Title: PF3D7_0927200 (Zinc finger protein, putative) in Plasmodium falciparum

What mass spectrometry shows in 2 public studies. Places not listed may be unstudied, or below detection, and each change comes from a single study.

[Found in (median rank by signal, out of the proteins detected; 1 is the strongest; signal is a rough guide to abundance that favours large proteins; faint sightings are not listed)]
• cultured cells: rank 760 of 4100 (1 study)
• gametocytes: rank 2900 of 4300 (1 study)

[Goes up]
• GID1 knockout vs wild type, in Plasmodium falciparum parasites in cultured human red blood cells, whole cell lysate: 1.7× (n=5)
• GID2 knockout vs wild type, in Plasmodium falciparum parasites in cultured human red blood cells, whole cell lysate: 2.3× (n=5)

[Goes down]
• GD1 knockout vs wild type, day 3, in Plasmodium falciparum gametocytes in cultured human red blood cells: 19× (n=5)
• GD1 knockout vs wild type, day 5, in Plasmodium falciparum gametocytes in cultured human red blood cells: 25× (n=5)

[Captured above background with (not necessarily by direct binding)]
• SPM3-BirA*-GFP pull-down vs parental control pull-down, in streptavidin pull-downs from Plasmodium falciparum 3D7-iGP stage III gametocytes grown in human erythrocytes: 3.3× (n=3)